# Saccharomyces cerevisiae RPL31A, Large ribosomal subunit protein eL31A [P0C2H8]

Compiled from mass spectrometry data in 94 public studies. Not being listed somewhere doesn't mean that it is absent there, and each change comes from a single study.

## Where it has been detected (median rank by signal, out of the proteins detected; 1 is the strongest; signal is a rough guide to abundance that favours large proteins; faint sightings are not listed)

* cultured cells	rank 140 of 2600 (75 studies, middle half 80 to 290)
* colonies	rank 200 of 2500 (1 study)
* meiotic cells	rank 350 of 2600 (1 study)

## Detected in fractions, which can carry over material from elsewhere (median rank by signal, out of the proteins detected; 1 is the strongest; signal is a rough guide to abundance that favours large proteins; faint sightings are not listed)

* cultured cells, 24,000 g pellet	rank 20 of 3400 (1 study)
* cultured cells, 78,000 g pellet	rank 19 of 2800 (1 study)
* cultured cells, 12,000 g pellet	rank 29 of 3600 (1 study)
* cultured cells, 6,000 g pellet	rank 36 of 4000 (1 study)
* cultured cells, 1,000 g pellet	rank 37 of 3900 (1 study)
* cultured cells, cytosol	rank 39 of 2600 (1 study)
* cultured cells, 3,000 g pellet	rank 48 of 3900 (1 study)
* cultured cells, insoluble fraction	rank 68 of 3000 (2 studies, 62 to 75)
* cultured cells, soluble fraction	rank 90 of 2200 (4 studies, 84 to 120)
* cultured cells, size-exclusion fraction 5 (high molecular weight)	rank 53 of 610 (1 study)
* cultured cells, size-exclusion fraction 6 (high molecular weight)	rank 58 of 580 (1 study)
* cultured cells, ribosomes	rank 110 of 1900 (1 study)
* cultured cells, vacuoles	rank 200 of 2000 (2 studies, 190 to 200)
* cultured cells, chromatin	rank 310 of 4300 (2 studies, 160 to 460)
* cultured cells, mitochondria	rank 440 of 3500 (2 studies, 260 to 630)
* cultured cells, nucleus	rank 520 of 3400 (1 study)
* cultured cells, vacuolar membrane	rank 780 of 2600 (1 study)

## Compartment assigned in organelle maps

* ribosome	yeast cells

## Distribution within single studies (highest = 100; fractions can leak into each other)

* fractions of cultured cells: 100 kDa filter retentate 100, 50 kDa filter retentate 1, 30 kDa filter retentate 1
* fractions of cultured cells: 78,000 g pellet 100, 24,000 g pellet 41, cytosol 31, 12,000 g pellet 24, down to 6,000 g pellet 17

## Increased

* Saccharomyces cerevisiae cells | 37 °C for 60 min vs 25 °C, wild type | 2x (n=3)
* Saccharomyces cerevisiae cells | 42 °C for 60 min vs 25 °C, wild type | 1.5x (n=3)
* sucrose gradient fractions of formaldehyde-crosslinked cytoplasmic extracts from Saccharomyces cerevisiae BY4741 cells | 0.45 mM H2O2 (15 min) vs untreated, monosome fraction | 5.2x (n=4)
* sucrose gradient fractions of formaldehyde-crosslinked cytoplasmic extracts from Saccharomyces cerevisiae BY4741 cells | 10 mM 3-AT (15 min) vs untreated, monosome fraction | 15x (n=4)

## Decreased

* wild-type Saccharomyces cerevisiae cells grown in SCD medium | tunicamycin (4 h) vs untreated | 1.8x (n=4)
* wild-type Saccharomyces cerevisiae cells grown in SCD medium | tunicamycin (4 h) vs untreated, in rpn4 deletion cells | 1.6x (n=4)
* soluble fraction of Saccharomyces cerevisiae cultures | 37 °C for 30 min then recovery at 25 °C vs 25 °C | 2x (n=3)
* soluble fraction of Saccharomyces cerevisiae cultures | 42 °C for 30 min then recovery at 25 °C vs 25 °C | 1.6x (n=3)
* Saccharomyces cerevisiae chemostat cultures at dilution rate 0.2 per hour | nitrogen limitation (C/N 30) vs carbon limitation | 1.4x (n=2)
* Saccharomyces cerevisiae chemostat cultures at dilution rate 0.2 per hour | nitrogen limitation (C/N 50) vs carbon limitation | 1.7x (n=2)
* Saccharomyces cerevisiae cells | 42 °C for 60 min vs 25 °C, Hsf1-depleted Msn2/4-deleted cells | 2.1x (n=3)
* Saccharomyces cerevisiae cells | Hsf1 depletion with Msn2/Msn4 deletion vs wild type, at 37 °C for 60 min | 1.9x (n=3)
* exponentially growing Saccharomyces cerevisiae W303 cells in YEPD medium at 25 °C | ubc4 deletion vs wild type | 1.3x (n=3)
* whole-cell homogenate of Saccharomyces cerevisiae (strain SSY122) cells grown in SCD medium | 8 mM DTT (2 h) vs untreated | 1.9x (n=3)
* whole-cell homogenate of Saccharomyces cerevisiae (strain SSY122) cells grown in SCD medium | 2 ug/ml tunicamycin (3 h) vs untreated | 1.6x (n=3)

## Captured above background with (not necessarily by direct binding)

* Saccharomyces cerevisiae eIF2A-TAP strain with catalytic-dead Xrn1 (D206A), grown in YPGlu medium | eIF2A-TAP pull-down vs total lysate input | 2.3x (n=6)
* anti-Myc pull-downs from Saccharomyces cerevisiae cells | Myc-tagged wild-type Stm1 pull-down vs control pull-down | 68x (n=3)
* anti-Myc pull-downs from Saccharomyces cerevisiae cells | Myc-tagged N-terminal deletion Stm1 pull-down vs control pull-down | 44x (n=3)
* anti-c-Myc pull-downs from Saccharomyces cerevisiae cells treated with cycloheximide | Stm1 pull-down vs GFP control pull-down | 55x (n=3)
* anti-c-Myc pull-downs from Saccharomyces cerevisiae cells treated with cycloheximide | Stm1 deltaIDR pull-down vs GFP control pull-down | 44x (n=3)
* TAP pull-downs from Saccharomyces cerevisiae BY4741 cells grown in YPD | Prp43-TAP pull-down vs untagged control pull-down | 46x (n=4)
* anti-FLAG pull-downs from lysed mitochondria of Saccharomyces cerevisiae | Phb2-FLAG pull-down vs untagged wild-type control, LDS elution | 16x (n=3)

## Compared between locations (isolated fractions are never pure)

* high-speed sedimentation fractions of cross-linked lysate of Saccharomyces cerevisiae cells expressing Myc-tagged Tpk3 | pellet vs supernatant fraction, unstressed | 8x lower (n=3)